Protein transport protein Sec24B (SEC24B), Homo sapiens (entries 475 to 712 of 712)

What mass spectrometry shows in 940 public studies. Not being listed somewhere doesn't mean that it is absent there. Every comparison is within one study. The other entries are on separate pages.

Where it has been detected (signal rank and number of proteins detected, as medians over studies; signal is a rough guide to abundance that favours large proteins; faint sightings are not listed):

• perirhinal cortex — no. 2700 of 4900 (1 study)
• SD-1 cells — no. 3000 of 5700 (1 study)
• exocrine pancreas parenchyma — no. 3000 of 5900 (1 study)
• testis — no. 3000 of 5700 (1 study)
• astrocytes — no. 2700 of 4800 (2 studies, 2600 to 2800)
• Huh7 xenograft tumor (Homo sapiens with Mus musculus) — no. 2600 of 4400 (1 study)
• imBMEP-A cells — no. 2300 of 3500 (1 study)
• MEG-01 cells — no. 3400 of 7300 (2 studies, 3300 to 3400)
• Kasumi-1 cells — no. 2600 of 4500 (3 studies, 2300 to 2900)
• Panc-1 cells — no. 3200 of 6600 (5 studies, 2400 to 3600)
• monocyte-derived mature dendritic cells — no. 2500 of 3900 (1 study)
• cerebellum — no. 2400 of 3700 (3 studies, 1400 to 2400)
• DU145 cells — no. 3100 of 6200 (2 studies, 2600 to 3600)
• SK-N-SH cells (Homo sapiens with Japanese encephalitis virus) — no. 2200 of 3200 (1 study)
• granulosa cells — no. 2800 of 5200 (2 studies, 2700 to 2900)
• THP-1 macrophages (Homo sapiens with Vaccinia virus) — no. 3400 of 7200 (1 study)
• MM.1S cells — no. 3200 of 6400 (6 studies, 2400 to 3600)
• H9 embryonic stem cells — no. 2700 of 4600 (1 study)
• LP-1 cells — no. 3600 of 8100 (1 study)
• ovarian carcinoma — no. 2600 of 4400 (1 study)
• peripheral blood mononuclear cells — no. 3100 of 6100 (4 studies, 1700 to 3100)
• Caco-2 cells (Homo sapiens with Severe acute respiratory syndrome coronavirus 2) — no. 2900 of 5200 (3 studies, 2700 to 3300)
• chronic lymphocytic leukemia cells — no. 2500 of 4000 (2 studies, 2400 to 2600)
• temporal cortex — no. 2800 of 4800 (2 studies, 2500 to 3000)
• trophoblast stem cells — no. 2900 of 5200 (2 studies, 2500 to 3200)
• MNT-1 cells — no. 3000 of 5800 (2 studies, 2400 to 3700)
• OVCAR-8 cells — no. 3200 of 6300 (2 studies, 2800 to 3500)
• cerebral cortex — no. 3000 of 5600 (3 studies, 2600 to 3400)
• MOLT-16 cells — no. 2300 of 3400 (1 study)
• right atrial appendage — no. 2500 of 3900 (1 study)
• ChiPS4 cells — no. 2500 of 3900 (1 study)
• blood neutrophils — no. 2600 of 4100 (5 studies, 2200 to 2700)
• THP-1 cells — no. 3100 of 5900 (9 studies, middle half 2500 to 3200)
• LGG275 astrocytoma cells — no. 2900 of 5300 (1 study)
• OV231 cells — no. 3400 of 7200 (1 study)
• astrocytes (Homo sapiens with Severe acute respiratory syndrome coronavirus 2) — no. 3000 of 5600 (1 study)
• THP-1 macrophages — no. 3000 of 5500 (6 studies, 1600 to 3800)
• JJN-3 cells — no. 3700 of 8400 (1 study)
• NALM-6 cells — no. 3700 of 8100 (1 study)
• kidney organoids — no. 2600 of 4200 (1 study)
• blood platelets — no. 2600 of 4100 (1 study)
• foreskin fibroblasts — no. 2900 of 5100 (2 studies, 2100 to 3800)
• HepAD38 cells — no. 2700 of 4400 (1 study)
• AML cells — no. 3100 of 5800 (4 studies, 1900 to 3700)
• astrocytes (Homo sapiens with Human immunodeficiency virus 1 with Severe acute respiratory syndrome coronavirus 2) — no. 3100 of 5600 (1 study)
• LM3 cells — no. 3000 of 5300 (1 study)
• lung microvascular endothelial cells — no. 2800 of 4600 (1 study)
• HCC1937 cells — no. 2600 of 4100 (1 study)
• NIH:OVCAR-3 cells — no. 2900 of 4900 (1 study)
• SiHa cells (Homo sapiens with Human papillomavirus type 16) — no. 2600 of 3900 (1 study)
• mature monocyte-derived dendritic cells — no. 2600 of 3800 (1 study)
• stem cell-derived cardiomyocyte aggregates — no. 2600 of 4000 (1 study)
• double-positive cells — no. 3200 of 5800 (1 study)
• peripheral blood leukemia cells — no. 3100 of 5600 (3 studies, 3100 to 3300)
• OCI-AML2 cells — no. 3000 of 5200 (2 studies, 2800 to 3200)
• 143B cells — no. 2800 of 4500 (1 study)
• LPS141 cells — no. 3400 of 6600 (1 study)
• CD34+ bone marrow cells — no. 2700 of 4100 (1 study)
• NCI-H2030 cells — no. 3400 of 6500 (2 studies, 3100 to 3700)
• RPTEC/TERT1 cells — no. 2700 of 4000 (1 study)
• HPNE cells — no. 3000 of 4900 (1 study)
• leukemic stem/progenitor cells — no. 3700 of 7800 (1 study)
• gingival fibroblasts (Homo sapiens with Human alphaherpesvirus 1) — no. 3100 of 5200 (1 study)
• neurons — no. 3200 of 5800 (1 study)
• SW480 cells — no. 3700 of 7400 (6 studies, 2100 to 4600)
• T cells — no. 3000 of 5100 (3 studies, 2400 to 3300)
• choroid plexus organoids — no. 3400 of 6300 (1 study)
• mobilized peripheral blood CD34+ cells — no. 3900 of 8300 (1 study)
• DAOY cells — no. 3300 of 5900 (2 studies, 2000 to 4600)
• breast — no. 3500 of 6600 (2 studies, 3100 to 3900)
• stem cell-derived cerebral organoids — no. 3200 of 5600 (1 study)
• SEM cells — no. 3900 of 8100 (1 study)
• MOLM-13 cells — no. 3300 of 5800 (3 studies, 2500 to 3600)
• KG-1 cells — no. 3400 of 6000 (1 study)
• ERα-CALUX cells — no. 3000 of 4700 (1 study)
• Huh7 cells (Homo sapiens with Severe acute respiratory syndrome coronavirus 2) — no. 3800 of 7600 (1 study)
• endometrium — no. 2800 of 4000 (1 study)
• OE33 cells — no. 3000 of 4600 (2 studies, 2400 to 3500)
• carotid atherosclerotic plaque — no. 2900 of 4400 (1 study)
• PLB-985 cells — no. 3400 of 5900 (1 study)
• IGROV1 cells — no. 3200 of 5200 (1 study)
• RCC4 cells — no. 3500 of 6300 (1 study)
• pancreatic stellate cells — no. 2900 of 4200 (1 study)
• U937 cells — no. 3400 of 5800 (5 studies, 2500 to 3900)
• iPSC-derived cardiomyocyte differentiation culture — no. 2900 of 4400 (1 study)
• sperm — no. 3700 of 6800 (2 studies, 3300 to 4100)
• synovial membrane — no. 3700 of 7000 (1 study)
• CA1 region of hippocampus — no. 3300 of 5300 (1 study)
• THP-1 cells (Homo sapiens with Semliki Forest virus) — no. 3100 of 4900 (1 study)
• SW1463 cells — no. 4200 of 8600 (1 study)
• 293T cells (Homo sapiens with Severe acute respiratory syndrome coronavirus 2) — no. 3900 of 7600 (1 study)
• NCI-H1568 cells — no. 3800 of 7200 (1 study)
• SIG-M5 cells — no. 3400 of 5800 (1 study)
• 293T cells — no. 3900 of 7600 (1 study)
• iPSC-derived midbrain dopaminergic neurons — no. 3700 of 6800 (2 studies, 3600 to 3900)
• CD4+ CAR-T cells — no. 3200 of 5100 (1 study)
• KM12SM cells — no. 3700 of 6700 (1 study)
• SK-N-BE(2)-C cells — no. 3100 of 4700 (1 study)
• bronchoalveolar lavage fluid — no. 3100 of 4600 (1 study)
• HEL cells — no. 3400 of 5500 (1 study)
• HCT-15 cells — no. 3300 of 5400 (1 study)
• LNCaP AI cells — no. 3700 of 6700 (1 study)
• NT2-D1 cells — no. 3200 of 4800 (1 study)
• U1 cells (Homo sapiens with Human immunodeficiency virus 1) — no. 3700 of 6400 (1 study)
• hippocampus — no. 3100 of 4700 (2 studies, 2900 to 3400)
• Burkitt lymphoma tumor — no. 3200 of 4900 (1 study)
• HUVEC-CS cells — no. 3500 of 5900 (1 study)
• oral squamous cell carcinoma — no. 3100 of 4600 (1 study)
• PEO1 cells — no. 3700 of 6300 (1 study)
• urinary bladder — no. 3100 of 4600 (1 study)
• pelvis — no. 3400 of 5400 (1 study)
• induced hepatocytes — no. 3600 of 5900 (1 study)
• entorhinal cortex — no. 3300 of 4800 (1 study)
• Calu-3 cells — no. 4100 of 7400 (2 studies, 3900 to 4300)
• hESC-derived organoids — no. 4000 of 7200 (1 study)
• colorectal adenoma — no. 3400 of 5200 (2 studies, 3300 to 3600)
• embryoid bodies — no. 4100 of 7200 (1 study)
• peripheral blood AML blasts — no. 3600 of 5500 (1 study)
• AMO-1 cells — no. 3500 of 5300 (1 study)
• MD55A3 cells — no. 4500 of 7700 (1 study)
• midbrain organoids — no. 4100 of 6300 (1 study)
• SW620 cells — no. 4700 of 7200 (2 studies, 4500 to 4900)

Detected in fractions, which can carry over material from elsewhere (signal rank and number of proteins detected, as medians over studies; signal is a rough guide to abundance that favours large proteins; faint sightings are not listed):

• retinal pigment epithelium, mitochondria-enriched fraction — no. 580 of 4100 (1 study)
• fibroblasts, organelles (Homo sapiens with Murine respirovirus) — no. 780 of 6700 (1 study)
• MDA-MB-231 cells, sheddome supernatant — no. 440 of 2100 (1 study)
• rhabdomyosarcoma cells, membranes — no. 650 of 4500 (1 study)
• fibroblasts, organelles — no. 870 of 6700 (1 study)
• IMR-90 cells, insoluble fraction — no. 1200 of 7300 (1 study)
• ARPE-19 cells, early endosomes — no. 770 of 2600 (1 study)
• A549 cells, early endosomes (Homo sapiens with Influenza A virus) — no. 1300 of 7400 (1 study)
• liver, microsomes — no. 960 of 3800 (1 study)
• metastatic melanoma tissue, extracellular vesicles — no. 1200 of 6000 (1 study)
• PC-3 cells, membranes — no. 1100 of 4600 (1 study)
• angular gyrus, sarkosyl-insoluble fraction — no. 1700 of 7500 (1 study)
• engineered vascular tissue, ECM-enriched extract (guanidine) — no. 1800 of 7800 (1 study)
• fibroblasts, cytosol — no. 1700 of 6100 (1 study)
• fibroblasts, cytosol (Homo sapiens with Murine respirovirus) — no. 1700 of 5900 (1 study)
• cerebral cortex, microvessels — no. 1800 of 6100 (1 study)
• engineered vascular tissue, soluble extract — no. 2100 of 8100 (1 study)
• glioblastoma cells, mitochondria-associated membranes — no. 2100 of 7500 (1 study)

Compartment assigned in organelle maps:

• golgi apparatus (UniProt gives cytoplasmic vesicle and copii-coated vesicle membrane) — HEK293 cells
• endoplasmic reticulum/sarcoplasmic reticulum — iPSC-CMs

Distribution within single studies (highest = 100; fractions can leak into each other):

• hepatocytes 100, liver sinusoidal endothelial cells 43, hepatic stellate cells 38, Kupffer cells 33
• SET-2 cells 100, EOL-1 cells 99, MM6 cells 91, ME-1 cells 89, down to MOLM-13 cells 43
• iPSC-derived endothelial cells 100, HUVEC 91, induced pluripotent stem cells 35
• SNU-182 cells 100, PLC/PRF/5 cells 96, HepG2 cells 83, HuH-1 cells 73, down to HLF cells 37
• HPAC cells 100, Panc 10.05 cells 95, MIA PaCa-2 cells 73, PANC-1 cells 68, down to AsPC-1 cells 48
• SNU-182 cells 100, PLC/PRF/5 cells 96, HepG2 cells 83, HuH-1 cells 74, down to HLF cells 37
• fractions of MDA-MB-231 cells: small extracellular vesicles 100, blebbisomes 71, large extracellular vesicles 58, motile vesicles 46

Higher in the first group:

• CR-1-31-B (10 nM, 36 h) vs DMSO, in human A375 melanoma cells: 1.6-fold (n=4)
• CR-1-31-B (10 nM, 36 h) vs DMSO, in BRAF-inhibitor-resistant human A375R melanoma cells selected with PLX4032: 1.7-fold (n=4)
• SARS-CoV-2 infection (24 h) vs mock, in human Calu-3 cells: 1.3-fold (n=3)
• active eosinophilic esophagitis vs controls without active disease, in esophageal biopsies from people: 1.8-fold (n=15)
• Ngn2-induced neurons (18 days) vs hiPSCs, in human hiPSC-derived Ngn2-induced neurons vs human hiPSCs: 2.4-fold (n=2)
• day 60 vs day 5 of maturation, cTnC D65A mutant, in human iPSC-derived cardiomyocytes: 2.1-fold (n=3)
• iPSC-derived endothelial cells (day 21) vs undifferentiated iPSCs, in human iPSC-derived endothelial cells vs human induced pluripotent stem cells: 3-fold (n=3)
• day 17 of differentiation vs day 0, in human induced pluripotent stem cells differentiated into keratinocytes in culture: 1.8-fold (n=5)
• day 4 of differentiation vs day 0 iPSCs, in human Ff-I01 iPSCs differentiated into hepatocyte-like cells in 2D culture: 1.5-fold (n=2)
• day 21 of differentiation vs day 0 iPSCs, in human Ff-I01 iPSCs differentiated into hepatocyte-like cells in 2D culture: 1.5-fold (n=3)
• chromophobe renal cell carcinoma tumour vs adjacent healthy kidney tissue, in adjacent non-tumour kidney tissue from patients with chromophobe renal cell carcinoma: 2.4-fold (n=10)
• 10 nM R1881 vs ethanol vehicle, in human LNCaP cells grown in charcoal-stripped serum medium: 2.2-fold (n=3)
• WEHI-092 (6 h) vs DMSO, in human MDA-MB-231 breast cancer cells: 1.7-fold (n=5)
• interleukin-4 (M2a polarisation) vs M-CSF-only control, in surface proteins of human monocyte-derived macrophages differentiated in culture from CD14+ blood monocytes: 6.6-fold (n=2)

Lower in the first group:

• PTGES3 CRISPRi knockdown vs control sgRNA, in human 22Rv1 prostate cancer cells expressing CRISPRi: 1.5-fold (n=3)
• gemcitabine (20 nM, 24 h) vs untreated, in human A375 melanoma cells: 1.6-fold (n=3)
• c9+FTLD-TDP vs healthy control, in brain tissue from human donors: 2.3-fold (n=10)
• inflamed Crohn's disease vs non-IBD control, in colon mucosa from surgical resections of humans: 1.6-fold (n=8)
• 3D bioreactor vs 2D plate culture, exomeres, in conditioned medium of human DiFi colorectal cancer cells: quantified only in Exomere 2D (n=3)
• Barrett's esophagus vs normal esophagus, in esophageal biopsies from humans: 4.8-fold (n=5)
• MRPS27 knockout vs wild type, in human HEK293 cells: 1.9-fold (n=4)
• MRPS31 knockout vs wild type, in human HEK293 cells: 2.9-fold (n=4)
• MLN4924 vs DMSO in complete medium, in human HEK293T cells: 1.5-fold (n=4)
• MG132 vs DMSO in cysteine-free medium, in human HEK293T cells: 1.7-fold (n=4)
• MLN4924 vs DMSO in cysteine-free medium, in human HEK293T cells: 1.7-fold (n=4)
• day 7 vs day 0 of differentiation, in human imBMEP-A immortalized bone marrow erythroid progenitor cells: 1.8-fold (n=8)
• iPSC 201B7 vs parental dermal fibroblasts, in human induced pluripotent stem cells 201B7 vs human dermal fibroblasts HDF1388 in culture: 2.1-fold (n=3)
• hepatocellular carcinoma tumor vs adjacent non-tumor tissue, in liver tissue from patients with hepatocellular carcinoma: 1.6-fold (n=124)
• hepatocellular carcinoma tumor vs matched adjacent non-tumor tissue, in liver tissue of hepatocellular carcinoma patients: 3.1-fold (n=8)
• acinar cell carcinoma vs normal, in formalin-fixed paraffin-embedded pancreas tissue from people: 1.5-fold (n=9)
• 500 nM brequinar (7 days) vs DMSO, in human PaTu-8902 pancreatic cancer cells: 1.4-fold (n=3)
• H2O2 (20 min) vs untreated, in chromatin fraction of human U2OS cells: 1.5-fold (n=4)
• etoposide-resistant WERI-ETOR vs parental WERI-RB1, in human WERI-RB1 retinoblastoma cells: 1.8-fold (n=5)

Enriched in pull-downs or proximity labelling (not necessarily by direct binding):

• CAR-BirA BioID vs control construct, in streptavidin pull-downs from human 16HBE bronchial epithelial cells: quantified only in CAR-BirA (n=4)
• APEX-KCNK3 pull-down vs YFP or empty-vector control, in streptavidin pull-downs of biotinylated proteins from human cells expressing APEX constructs: quantified only in APEX-KCNK3 (n=3)
• biotin labeling vs no biotin, both after bafilomycin A1 pretreatment, in streptavidin pull-downs from human cells expressing miniTurbo-OPTN-GFP: 7.1-fold (n=4)
• wild-type (2 h) CK1α pull-down vs CK1α knockout, in anti-CK1α immunoprecipitates from human cultured cells: 2-fold (n=4)
• RNA4.9 sense probe vs antisense probe, in lncRNA RAP-MS pull-downs from human foreskin fibroblasts lytically infected with HCMV Toledo: quantified only in RNA4.9 sense (n=2)
• Kir2.1 wild-type BioID vs transmembrane control BioID, in BirA*-FLAG bait BioID streptavidin pull-downs from human Flp-In T-REx 293 cells: 14-fold (n=3)
• Kir2.1 Δ314-315 mutant BioID vs transmembrane control BioID, in BirA*-FLAG bait BioID streptavidin pull-downs from human Flp-In T-REx 293 cells: 42-fold (n=3)
• CPOX-HA pull-down vs mock, in anti-HA pull-downs from human HEK293 cells: 2.2-fold (n=4)
• TurboID-TMEM192 vs cytosolic TurboID-NES, both after starvation and replenishment, in streptavidin pull-downs of biotinylated proteins from human Flp-In T-REx 293 cells expressing TurboID fusions: 5.6-fold (n=3)
• GlcNAz labeling vs no GlcNAz, in GlcNAz click-chemistry pull-downs from human HEK293T cells: 23-fold (n=3)
• APEX2-SEC12 vs APEX2 alone, in TECPR2 mutant cells, in human 293T cells expressing APEX2 alone or APEX2-tagged ER exit site components: 18-fold (n=4)
• APEX2-SEC13 vs APEX2 alone, in TECPR2 mutant cells, in human 293T cells expressing APEX2 alone or APEX2-tagged ER exit site components: 16-fold (n=4)
• APEX2-SEC16A vs APEX2 alone, in TECPR2 mutant cells, in human 293T cells expressing APEX2 alone or APEX2-tagged ER exit site components: 19-fold (n=4)
• APEX2-SEC23A vs APEX2 alone, in TECPR2 mutant cells, in human 293T cells expressing APEX2 alone or APEX2-tagged ER exit site components: 21-fold (n=4); this study has 3 more such comparisons
• APEX2-HspB2 with equimolar HspB3 vs APEX2-NLS control, in streptavidin pull-downs of biotinylated proteins from human HEK293T cells: 2.7-fold (n=2)
• HA-NS1 (F103/M106, G184) pull-down vs untransfected control, in anti-HA pull-downs from human HEK293T cells: 4.7-fold (n=4)
• TurboID::SQSTM1 pull-down vs TurboID alone, in streptavidin pull-downs of biotinylated proteins from human HEK-293T cells transduced with lentiviral constructs: 6.4-fold (n=4)
• SunTag-tagged PFN1 C71G vs untagged PFN1 C71G, in streptavidin pull-downs from methanol-fixed human HEK293T cells expressing profilin 1 variants, labelled in trans with antibody-APEX2: 3.3-fold (n=3)
• probe BG135 pull-down vs control beads, in streptavidin bead pull-downs from lysate of human INA-6 myeloma cells: quantified only in probe BG135 (n=3)
• EV RNA-tagged pull-down vs control, 3 h co-incubation, in RNA-binding protein pull-downs from human Jurkat T cells co-incubated with EVs from RBE cells: 7.6-fold (n=3)
• EV RNA-tagged pull-down vs control, 5 h co-incubation, in RNA-binding protein pull-downs from human Jurkat T cells co-incubated with EVs from RBE cells: 7-fold (n=3)
• Kv1.3-TurboID fusion pull-down vs non-TurboID control pull-down, in streptavidin pull-downs of biotinylated proteins from human Jurkat T cells: 300-fold (n=3)
• AS25 monobody pull-down vs HA4 Y87A control monobody pull-down, in streptavidin pull-downs with biotinylated monobodies from human K562 cell lysate: 17-fold (n=3)
• BirA-YAP pull-down vs BirA empty, in streptavidin BioID pull-downs from human LX-2 hepatic stellate cells: 4.7-fold (n=3)
• BirA-TAZ pull-down vs BirA empty, in streptavidin BioID pull-downs from human LX-2 hepatic stellate cells: 23-fold (n=3)
• NDP52 IP vs control IP, both irradiated, in human Group 3 medulloblastoma cells: 3-fold (n=3)
• MCAM-BirA*-HA pull-down vs Lyn11-BirA*-HA pull-down, in BioID streptavidin pull-downs from human melanoma cells: 3.9-fold (n=3)
• IFNAR1-TurboID vs Lyn11-GFP-TurboID, no IFN-α2, in streptavidin pull-downs of biotinylated proteins from human MRC-5/hTERT lung fibroblasts expressing TurboID fusions: 82-fold (n=2)
• IFNAR1-TurboID vs Lyn11-GFP-TurboID, both with IFN-α2 for 20 min, in streptavidin pull-downs of biotinylated proteins from human MRC-5/hTERT lung fibroblasts expressing TurboID fusions: 32-fold (n=3)
• IFNAR1-TurboID vs Lyn11-GFP-TurboID, both with IFN-α2 for 60 min, in streptavidin pull-downs of biotinylated proteins from human MRC-5/hTERT lung fibroblasts expressing TurboID fusions: 94-fold (n=3)
• IFNAR2-TurboID vs Lyn11-GFP-TurboID, no IFN-α2, in streptavidin pull-downs of biotinylated proteins from human MRC-5/hTERT lung fibroblasts expressing TurboID fusions: 9.5-fold (n=3); this study has 2 more such comparisons
• CXXC1 pull-down vs IgG control, in anti-IgG, anti-CXXC1 and anti-SETD1 immunoprecipitations from human multiple myeloma cells: 5-fold (n=4)
• APEX2-CCNF biotinylation with biotin-phenol vs without biotin-phenol, in streptavidin pull-downs from human SH-SY5Y cells stably expressing myc-APEX2-CCNF: quantified only in with biotin-phenol (n=3)
• MX2-TurboID fusion vs TurboID released from MX2 (T2A control), no interferon, in streptavidin pull-downs of biotinylated proteins from human U87-MG cells expressing doxycycline-induced MX2 constructs with TurboID: 2.2-fold (n=4)
• MX2-TurboID fusion vs TurboID released from MX2 (T2A control), both infected with HSV-1, in streptavidin pull-downs of biotinylated proteins from human U87-MG cells expressing doxycycline-induced MX2 constructs with TurboID: 2.3-fold (n=4)
• FRS2-APEX2 pull-down vs FRS2-mNeonGreen no-APEX control, in serum-free medium, in streptavidin pull-downs of biotin-phenol-labeled proteins from human UW228 medulloblastoma cells expressing FRS2 fusions: quantified only in APEX2 serum-free (n=3)

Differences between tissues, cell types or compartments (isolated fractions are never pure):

• late vs early endosomes, infected without amphotericin B, in Homo sapiens A549 cells: 3.5-fold lower (n=3)
• fibroblasts vs iPSCs, in Homo sapiens: 1.5-fold higher (n=3)
• foreskin fibroblasts vs H9 embryonic stem cells, in Homo sapiens: 1.4-fold higher (n=3)
• foreskin fibroblasts vs HS980 embryonic stem cells, in Homo sapiens: 1.3-fold higher (n=3)
• nuclear vs cytoplasmic fraction, mock-infected, in Homo sapiens foreskin fibroblasts: 3-fold lower (n=3)
• nuclear fraction vs cytoplasmic fraction, in Homo sapiens HEK293F cells: 2.6-fold higher (n=4)
• microsomes vs cell lysate, in human HEK293T cells expressing cleavable epitope-tagged REEP5: 1.9-fold higher (n=3)
• microsomes vs cell lysate, in human HEK293T cells expressing cleavable epitope-tagged SEC61b: 1.7-fold higher (n=3)
• hepatic stellate cells vs hepatocytes, in Homo sapiens: 2.5-fold lower (n=3)
• HUVECs vs iPSCs, in Homo sapiens: 2.5-fold higher (n=3)
• liver sinusoidal endothelial cells vs hepatocytes, in Homo sapiens: 2.3-fold lower (n=3)
• MoVes vs small EVs, in extracellular vesicles from human MDA-MB-231 breast cancer cells: 2.1-fold lower (n=3)
• nucleus vs whole cell input, in human neural stem cells: 1.7-fold lower (n=4)
• nucleus vs cytosol, in human neural stem cells: 1.8-fold lower (n=4)

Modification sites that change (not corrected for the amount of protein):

• S1224 phosphorylation (O95487): MRTX1257 (72 h) vs DMSO, in human NCI-H358 lung cancer cells: 1.4-fold higher (n=4)
• S1224 phosphorylation (O95487): long-term estrogen-deprived (LTED) vs parental, both serum-starved and unstimulated, in human MCF7 breast cancer cells: 2.9-fold lower (n=3)
• S1224 phosphorylation (O95487): SCF (30 min) vs untreated, in human skin-derived mast cells cultured from skin: 1.6-fold lower (n=3)
• S1224 phosphorylation (O95487): SCF (30 min) vs untreated, in human skin-derived mast cells cultured from foreskin tissue: 1.6-fold lower (n=3)
• S311 phosphorylation (O95487): 10% serum (10 min) vs untreated, in human DLD-1 cells: 19-fold lower (n=4)
• S311 phosphorylation (O95487): 10% serum (10 min) vs untreated, in human HaCaT cells: 440-fold lower (n=4)